## Nipal2 (NIPA-like protein 2), Mus musculus

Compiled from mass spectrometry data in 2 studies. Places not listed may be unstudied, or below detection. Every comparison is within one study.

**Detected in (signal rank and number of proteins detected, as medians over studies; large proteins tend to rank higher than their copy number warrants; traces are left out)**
gastric epithelial cells [no. 3100 of 4400 (1 study)]

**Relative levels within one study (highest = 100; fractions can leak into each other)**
fractions of 4T1 cells: 2800 g pellet 100, large extracellular vesicles 54, motile vesicles 49, blebbisomes 39, down to small extracellular vesicles 7

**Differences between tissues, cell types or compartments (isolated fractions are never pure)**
extracellular vesicles from mouse 4T1 breast cancer cells | MoVes vs small EVs | 8.5× higher (n=3)